## Proteins in leaves of well-watered Pandanus amaryllifolius plants (rows 1–176 of 1408)

Pandan (Pandanus amaryllifolius) is a tropical monocot grown for its aromatic leaves and regarded as moderately drought-tolerant. Leaves were taken from potted plants watered daily, as the unstressed reference in a drought experiment. Peptides were matched to curated sequences from green plants, mostly Arabidopsis and rice. Each entry therefore names the closest known homolog rather than the Pandanus protein itself.

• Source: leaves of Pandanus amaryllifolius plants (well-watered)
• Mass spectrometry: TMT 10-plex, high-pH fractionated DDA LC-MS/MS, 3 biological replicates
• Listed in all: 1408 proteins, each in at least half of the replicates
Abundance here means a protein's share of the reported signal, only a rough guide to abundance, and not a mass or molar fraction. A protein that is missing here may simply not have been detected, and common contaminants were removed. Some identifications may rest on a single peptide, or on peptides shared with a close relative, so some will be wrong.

rank	id	protein_id	description	organism	amount (%)
1	rbcL	A9LYA9	Ribulose bisphosphate carboxylase large chain	Acorus calamus	5.7
2	rbcL	Q8MD78	Ribulose bisphosphate carboxylase large chain	Amorphophallus titanum	1.6
3	atpB	Q09X10	ATP synthase subunit beta, chloroplastic	Morus indica	1.1
4	rbcL	P93906	Ribulose bisphosphate carboxylase large chain	Gladiolus gueinzii	1.1
5	PSBP	Q9SLQ8	Oxygen-evolving enhancer protein 2, chloroplastic	Cucumis sativus	0.95
6	HSP70	P09189	Heat shock cognate 70 kDa protein	Petunia hybrida	0.78
7	GAPA	P12858	Glyceraldehyde-3-phosphate dehydrogenase A, chloroplastic	Pisum sativum	0.75
8	psbB	A6MMX0	Photosystem II CP47 reaction center protein	Illicium oligandrum	0.72
9	ATPA	Q01915	ATP synthase subunit alpha, mitochondrial	Glycine max	0.65
10	P08927	P08927	RuBisCO large subunit-binding protein subunit beta, chloroplastic	Pisum sativum	0.61
11	O24534	O24534	Elongation factor 1-alpha	Vicia faba	0.59
12	HSP70-7	Q9LTX9	Heat shock 70 kDa protein 7, chloroplastic	Arabidopsis thaliana	0.58
13	CAB4	P14278	Chlorophyll a-b binding protein 4, chloroplastic	Solanum lycopersicum	0.57
14	ATPB	Q01859	ATP synthase subunit beta, mitochondrial	Oryza sativa	0.57
15	RCA2	Q7X999	Ribulose bisphosphate carboxylase/oxygenase activase 2, chloroplastic	Larrea tridentata	0.57
16	FTSH	Q39444	ATP-dependent zinc metalloprotease FTSH, chloroplastic	Capsicum annuum	0.56
17	Os12g0104800	Q2QYW2	Clathrin heavy chain 2	Oryza sativa	0.56
18	rbcL	P48711	Ribulose bisphosphate carboxylase large chain	Picea abies	0.56
19	CD4A	P31541	ATP-dependent Clp protease ATP-binding subunit ClpA homolog CD4A, chloroplastic	Solanum lycopersicum	0.54
20	Os12g0623900	Q2QLY5	5-methyltetrahydropteroyltriglutamate--homocysteine methyltransferase 1	Oryza sativa	0.52
21	AC101	P30173	Actin-101	Solanum tuberosum	0.52
22	ENO1	Q42971	Enolase	Oryza sativa	0.49
23	SAHH	P50246	Adenosylhomocysteinase	Medicago sativa	0.47
24	O23755	O23755	Elongation factor 2	Beta vulgaris	0.47
25	CVA69.24	P31405	V-type proton ATPase catalytic subunit A	Gossypium hirsutum	0.45
26	GLU1	Q9ZNZ7	Ferredoxin-dependent glutamate synthase 1, chloroplastic/mitochondrial	Arabidopsis thaliana	0.43
27	OsI_21320	A2Y8E0	Ferredoxin--NADP reductase, leaf isozyme 1, chloroplastic	Oryza sativa	0.43
28	psbA	O98736	Photosystem II protein D1	Magnolia fraseri	0.43
29	Os06g0701100	P35683	Eukaryotic initiation factor 4A-1	Oryza sativa	0.42
30	Q42962	Q42962	Phosphoglycerate kinase, cytosolic	Nicotiana tabacum	0.42
31	ARF1	P36397	ADP-ribosylation factor 1	Arabidopsis thaliana	0.41
32	PSBS	P54773	Photosystem II 22 kDa protein, chloroplastic	Solanum lycopersicum	0.41
33	psaB	Q09MH9	Photosystem I P700 chlorophyll a apoprotein A2	Citrus sinensis	0.4
34	TUFA	Q43467	Elongation factor Tu, chloroplastic	Glycine max	0.4
35	VHA-B2	Q9SZN1	V-type proton ATPase subunit B2	Arabidopsis thaliana	0.39
36	CDC48	P54774	Cell division cycle protein 48 homolog	Glycine max	0.39
37	psbC	Q3BAP4	Photosystem II CP43 reaction center protein	Phalaenopsis aphrodite	0.39
38	CPN60I	P29185	Chaperonin CPN60-1, mitochondrial	Zea mays	0.36
39	P49357	P49357	Serine hydroxymethyltransferase 1, mitochondrial	Flaveria pringlei	0.36
40	atpA	Q09G61	ATP synthase subunit alpha, chloroplastic	Platanus occidentalis	0.36
41	rbcL	O99000	Ribulose bisphosphate carboxylase large chain	Adenium obesum	0.36
42	GAPC2	Q7FAH2	Glyceraldehyde-3-phosphate dehydrogenase 2, cytosolic	Oryza sativa	0.32
43	AOR	Q9ZUC1	NADPH-dependent alkenal/one oxidoreductase, chloroplastic	Arabidopsis thaliana	0.3
44	HSP81-1	Q0J4P2	Heat shock protein 81-1	Oryza sativa	0.29
45	GDCSPA	P49361	Glycine dehydrogenase (decarboxylating) A, mitochondrial	Flaveria pringlei	0.29
46	P51615	P51615	NADP-dependent malic enzyme	Vitis vinifera	0.29
47	RPS3B	Q9M339	Small ribosomal subunit protein uS3y	Arabidopsis thaliana	0.29
48	FTSH2	Q655S1	ATP-dependent zinc metalloprotease FTSH 2, chloroplastic	Oryza sativa	0.28
49	GAPC	A2YQT7	Glyceraldehyde-3-phosphate dehydrogenase, cytosolic	Oryza sativa	0.28
50	rbcL	Q05579	Ribulose bisphosphate carboxylase large chain	Coriandrum sativum	0.28
51	AHA11	Q9LV11	ATPase 11, plasma membrane-type	Arabidopsis thaliana	0.28
52	P21616	P21616	Pyrophosphate-energized vacuolar membrane proton pump	Vigna radiata	0.28
53	FBA1	Q9SJU4	Fructose-bisphosphate aldolase 1, chloroplastic	Arabidopsis thaliana	0.28
54	O81221	O81221	Actin	Gossypium hirsutum	0.28
55	P46285	P46285	Sedoheptulose-1,7-bisphosphatase, chloroplastic	Triticum aestivum	0.28
56	P34794	P34794	RuBisCO large subunit-binding protein subunit alpha, chloroplastic	Brassica napus	0.27
57	MDH1	O48902	Malate dehydrogenase [NADP], chloroplastic	Medicago sativa	0.27
58	GAPC	P08477	Glyceraldehyde-3-phosphate dehydrogenase 2, cytosolic	Hordeum vulgare	0.27
59	petA	A8SEB6	Cytochrome f	Ceratophyllum demersum	0.26
60	PGH1	Q43321	Enolase	Alnus glutinosa	0.26
61	psaD	P32869	Photosystem I reaction center subunit II, chloroplastic	Cucumis sativus	0.26
62	O81918	O81918	Elongation factor 1-delta	Beta vulgaris	0.26
63	RCA1	O64981	Ribulose bisphosphate carboxylase/oxygenase activase, chloroplastic	Phaseolus vulgaris	0.26
64	Q9SP07	Q9SP07	14-3-3-like protein	Lilium longiflorum	0.26
65	Q7SIC9	Q7SIC9	Transketolase, chloroplastic	Zea mays	0.26
66	GDCST	P54260	Aminomethyltransferase, mitochondrial	Solanum tuberosum	0.26
67	CAT3	P49317	Catalase isozyme 3	Nicotiana plumbaginifolia	0.26
68	rbcL	P69587	Ribulose bisphosphate carboxylase large chain	Lupinus paraguariensis	0.25
69	AAC2	P40941	ADP,ATP carrier protein 2, mitochondrial	Arabidopsis thaliana	0.25
70	O24246	O24246	2,3-bisphosphoglycerate-independent phosphoglycerate mutase	Prunus dulcis	0.25
71	P46256	P46256	Fructose-bisphosphate aldolase, cytoplasmic isozyme 1	Pisum sativum	0.25
72	HIS2B	O22582	Histone H2B	Gossypium hirsutum	0.24
73	P62786	P62786	Histone H4 variant TH091	Triticum aestivum	0.24
74	GLN4	P38561	Glutamine synthetase root isozyme 3	Zea mays	0.24
75	P26302	P26302	Phosphoribulokinase, chloroplastic	Triticum aestivum	0.24
76	psbD	A6MMB7	Photosystem II D2 protein	Chloranthus spicatus	0.24
77	PETH	P41346	Ferredoxin--NADP reductase, chloroplastic	Vicia faba	0.24
78	OsI_032456	A2Z7B3	GDP-mannose 3,5-epimerase 1	Oryza sativa	0.24
79	RACK1A	P49027	Small ribosomal subunit protein RACK1z	Oryza sativa	0.23
80	P49608	P49608	Aconitate hydratase, cytoplasmic	Cucurbita maxima	0.23
81	PGK3	Q9SAJ4	Phosphoglycerate kinase 3, cytosolic	Arabidopsis thaliana	0.23
82	RAN1	P38546	GTP-binding nuclear protein Ran1	Solanum lycopersicum	0.22
83	fusA2	I1K0K6	Elongation factor G-2, chloroplastic	Glycine max	0.22
84	GAPN	Q8LK61	NADP-dependent glyceraldehyde-3-phosphate dehydrogenase	Triticum aestivum	0.22
85	PPC1	P29196	Phosphoenolpyruvate carboxylase	Solanum tuberosum	0.22
86	GS1-5	P38563	Glutamine synthetase root isozyme 5	Zea mays	0.21
87	AGPB1	P55232	Glucose-1-phosphate adenylyltransferase small subunit, chloroplastic/amyloplastic	Beta vulgaris	0.21
88	PSBS	Q02060	Photosystem II 22 kDa protein, chloroplastic	Spinacia oleracea	0.21
89	HSP70	P11143	Heat shock 70 kDa protein	Zea mays	0.21
90	CATB	A2YH64	Catalase isozyme B	Oryza sativa	0.2
91	MtrDRAFT_AC149210g4v1	Q2HU65	Probable histone H2A.2	Medicago truncatula	0.2
92	PGM1	Q9ZSQ4	Phosphoglucomutase, cytoplasmic	Populus tremula	0.2
93	HIR1	Q6ZIV7	Hypersensitive-induced response protein 1	Oryza sativa	0.2
94	P05414	P05414	Glycolate oxidase	Spinacia oleracea	0.19
95	Q41607	Q41607	Sucrose synthase 2	Tulipa gesneriana	0.19
96	GAD5	Q9LSH2	Glutamate decarboxylase 5	Arabidopsis thaliana	0.19
97	Q01899	Q01899	Heat shock 70 kDa protein, mitochondrial	Phaseolus vulgaris	0.19
98	psaA	Q0G9L9	Photosystem I P700 chlorophyll a apoprotein A1	Liriodendron tulipifera	0.19
99	PSBO	P12359	Oxygen-evolving enhancer protein 1, chloroplastic	Spinacia oleracea	0.19
100	P08823	P08823	RuBisCO large subunit-binding protein subunit alpha, chloroplastic	Triticum aestivum	0.18
101	PSAH	P22179	Photosystem I reaction center subunit VI, chloroplastic	Spinacia oleracea	0.18
102	P12333	P12333	Chlorophyll a-b binding protein, chloroplastic	Spinacia oleracea	0.18
103	GDI1	Q96254	Guanosine nucleotide diphosphate dissociation inhibitor 1	Arabidopsis thaliana	0.18
104	ASP5	P46248	Aspartate aminotransferase, chloroplastic	Arabidopsis thaliana	0.18
105	RABB1C	P92963	Ras-related protein RABB1c	Arabidopsis thaliana	0.17
106	HPR	Q9C9W5	Glycerate dehydrogenase HPR, peroxisomal	Arabidopsis thaliana	0.17
107	PIP1-5	Q8LAA6	Probable aquaporin PIP1-5	Arabidopsis thaliana	0.17
108	PSBP	Q40407	Oxygen-evolving enhancer protein 2, chloroplastic	Narcissus pseudonarcissus	0.17
109	RPT6B	Q94BQ2	26S proteasome regulatory subunit 8 homolog B	Arabidopsis thaliana	0.16
110	H2B1	A3AGM4	Histone H2B.1	Oryza sativa	0.16
111	ACO	Q42669	Aconitate hydratase	Cucumis melo	0.16
112	G6PGH1	Q9LI00	6-phosphogluconate dehydrogenase, decarboxylating 1	Oryza sativa	0.16
113	P28723	P28723	Formate--tetrahydrofolate ligase	Spinacia oleracea	0.16
114	Os08g0398700	Q0J5V5	Aminopeptidase M1-B	Oryza sativa	0.16
115	RH56	Q9LFN6	DEAD-box ATP-dependent RNA helicase 56	Arabidopsis thaliana	0.16
116	cyc07	Q285L8	Small ribosomal subunit protein eS1	Nicotiana tabacum	0.16
117	P46257	P46257	Fructose-bisphosphate aldolase, cytoplasmic isozyme 2	Pisum sativum	0.15
118	PETE	P00289	Plastocyanin, chloroplastic	Spinacia oleracea	0.15
119	MDH1	P93819	Malate dehydrogenase 1, cytoplasmic	Arabidopsis thaliana	0.15
120	RPL11B	P42794	Large ribosomal subunit protein uL5y/uL5x/uL5w	Arabidopsis thaliana	0.15
121	PHS2	Q9SD76	Alpha-glucan phosphorylase 2, cytosolic	Arabidopsis thaliana	0.15
122	psaC	A4QLY6	Photosystem I iron-sulfur center	Nasturtium officinale	0.15
123	CYP19-2	Q9SKQ0	Peptidyl-prolyl cis-trans isomerase CYP19-2	Arabidopsis thaliana	0.15
124	AER	Q39172	NADPH-dependent oxidoreductase 2-alkenal reductase	Arabidopsis thaliana	0.15
125	CSP41B	Q9SA52	Chloroplast stem-loop binding protein of 41 kDa b, chloroplastic	Arabidopsis thaliana	0.15
126	Os03g0162200	Q8H7Y8	Probable histone H2A variant 1	Oryza sativa	0.15
127	rbcL	A7M906	Ribulose bisphosphate carboxylase large chain	Cuscuta gronovii	0.15
128	Q43644	Q43644	NADH dehydrogenase [ubiquinone] iron-sulfur protein 1, mitochondrial	Solanum tuberosum	0.15
129	P85200	P85200	26S proteasome regulatory subunit 6B homolog	Helianthus annuus	0.15
130	SAM1	A2Y053	S-adenosylmethionine synthase 1	Oryza sativa	0.15
131	REFA1	O64937	Elongation factor 1-alpha	Oryza sativa	0.15
132	SAHH	P50249	Adenosylhomocysteinase	Phalaenopsis sp.	0.15
133	TCTP	Q944T2	Translationally-controlled tumor protein homolog	Glycine max	0.15
134	HCF136	Q5Z5A8	Photosystem II stability/assembly factor HCF136, chloroplastic	Oryza sativa	0.14
135	atpB	Q95DR6	ATP synthase subunit beta, chloroplastic	Agapanthus africanus	0.14
136	Q42961	Q42961	Phosphoglycerate kinase, chloroplastic	Nicotiana tabacum	0.14
137	Os08g0327400	Q6Z0I4	Enoyl-[acyl-carrier-protein] reductase [NADH] 1, chloroplastic	Oryza sativa	0.14
138	RPL9B	P49209	Large ribosomal subunit protein uL6z/uL6y	Arabidopsis thaliana	0.14
139	GPX6	O48646	Probable phospholipid hydroperoxide glutathione peroxidase 6, mitochondrial	Arabidopsis thaliana	0.14
140	Q40345	Q40345	Isocitrate dehydrogenase [NADP], chloroplastic	Medicago sativa	0.14
141	BALDH	C7A2A0	Benzaldehyde dehydrogenase, mitochondrial	Antirrhinum majus	0.14
142	GDCST	O23936	Aminomethyltransferase, mitochondrial	Flaveria trinervia	0.14
143	atpA	A1E9S1	ATP synthase subunit alpha, chloroplastic	Sorghum bicolor	0.14
144	Q9FUM1	Q9FUM1	Elongation factor 1-gamma	Prunus avium	0.14
145	At1g60710	Q93ZN2	Probable aldo-keto reductase 4	Arabidopsis thaliana	0.14
146	RCA	P10896	Ribulose bisphosphate carboxylase/oxygenase activase, chloroplastic	Arabidopsis thaliana	0.14
147	GAPB	P12859	Glyceraldehyde-3-phosphate dehydrogenase B, chloroplastic	Pisum sativum	0.14
148	atpA	A8SE59	ATP synthase subunit alpha, chloroplastic	Ceratophyllum demersum	0.14
149	PETH	P00455	Ferredoxin--NADP reductase, chloroplastic	Spinacia oleracea	0.14
150	P84209	P84209	Malate dehydrogenase, mitochondrial	Imperata cylindrica	0.14
151	rbcL	Q32223	Ribulose bisphosphate carboxylase large chain	Ephedra tweediana	0.13
152	atpB	Q6EW72	ATP synthase subunit beta, chloroplastic	Nymphaea alba	0.13
153	PAE1	Q9M4T8	Proteasome subunit alpha type-5	Glycine max	0.13
154	ADH2	Q96533	Alcohol dehydrogenase class-3	Arabidopsis thaliana	0.13
155	Os05g0155601	Q9SLX0	Importin subunit alpha-1b	Oryza sativa	0.13
156	psbB	Q06GN4	Photosystem II CP47 reaction center protein	Piper cenocladum	0.13
157	CTIMC	P48491	Triosephosphate isomerase, cytosolic	Arabidopsis thaliana	0.13
158	Q6DQL1	Q6DQL1	Succinate--CoA ligase [ADP-forming] subunit alpha-2, mitochondrial	Solanum lycopersicum	0.13
159	Q01516	Q01516	Fructose-bisphosphate aldolase 1, chloroplastic	Pisum sativum	0.13
160	P12471	P12471	Chlorophyll a-b binding protein, chloroplastic	Glycine max	0.13
161	At5g02240	Q94EG6	Uncharacterized protein At5g02240	Arabidopsis thaliana	0.13
162	GAPB	P12860	Glyceraldehyde-3-phosphate dehydrogenase B, chloroplastic	Spinacia oleracea	0.12
163	CPN60	Q43831	RuBisCO large subunit-binding protein subunit beta, chloroplastic	Secale cereale	0.12
164	CPN60	P29197	Chaperonin CPN60, mitochondrial	Arabidopsis thaliana	0.12
165	CCT7	Q9SF16	T-complex protein 1 subunit eta	Arabidopsis thaliana	0.12
166	petC	Q9ZR03	Cytochrome b6-f complex iron-sulfur subunit, chloroplastic	Arabidopsis thaliana	0.12
167	psbC	A1XFV1	Photosystem II CP43 reaction center protein	Nuphar advena	0.12
168	P49087	P49087	V-type proton ATPase catalytic subunit A	Zea mays	0.12
169	AGT1	Q56YA5	Serine--glyoxylate aminotransferase	Arabidopsis thaliana	0.12
170	P35493	P35493	2,3-bisphosphoglycerate-independent phosphoglycerate mutase	Ricinus communis	0.12
171	GAPA	P19866	Glyceraldehyde-3-phosphate dehydrogenase A, chloroplastic	Spinacia oleracea	0.12
172	Os05g0573700	Q65XK0	Ketol-acid reductoisomerase, chloroplastic	Oryza sativa	0.12
173	RPS15AA	P42798	Small ribosomal subunit protein uS8z/uS8w	Arabidopsis thaliana	0.12
174	P50346	P50346	Large ribosomal subunit protein uL10	Glycine max	0.12
175	P10871	P10871	Ribulose bisphosphate carboxylase/oxygenase activase, chloroplastic	Spinacia oleracea	0.12
176	PLD1	Q41142	Phospholipase D alpha 1	Ricinus communis	0.12

The top of the list is typical of a photosynthetic leaf, led by the Rubisco large chain, with chloroplast ATP synthase, oxygen-evolving enhancer protein 2, Rubisco activase and photosystem II core proteins close behind. The Rubisco large chain appears several times because closely related sequences from different species were matched separately. Glycine dehydrogenase and serine hydroxymethyltransferase point to active photorespiration.